## Dolichyl-diphosphooligosaccharide--protein glycosyltransferase subunit 1B (OST1B), Oryza sativa

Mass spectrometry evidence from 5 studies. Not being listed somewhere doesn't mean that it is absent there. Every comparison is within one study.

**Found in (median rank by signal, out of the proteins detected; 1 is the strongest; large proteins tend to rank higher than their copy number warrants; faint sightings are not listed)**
• seed — no. 1100 of 6000 (1 study)
• shoot — no. 1400 of 4300 (1 study)
• shoot (Oryza sativa with Rhizoctonia solani) — no. 1600 of 4300 (1 study)
• leaf — no. 2500 of 7500 (3 studies, 1000 to 3000)
• seedling — no. 2000 of 4200 (1 study)